## High frequency lysogenization protein HflD homolog (hflD), Proteus mirabilis

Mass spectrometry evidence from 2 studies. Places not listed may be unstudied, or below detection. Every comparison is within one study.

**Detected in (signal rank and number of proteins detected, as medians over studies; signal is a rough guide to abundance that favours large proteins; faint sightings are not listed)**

• cultured cells [#870 of 1700 (1 study)]
• biofilm (Proteus mirabilis with Escherichia coli with Enterococcus faecalis) [#1900 of 5700 (1 study)]
• biofilm (Proteus mirabilis with Escherichia coli) [#2000 of 5300 (1 study)]
• biofilm (Proteus mirabilis with Enterococcus faecalis) [#1900 of 5000 (1 study)]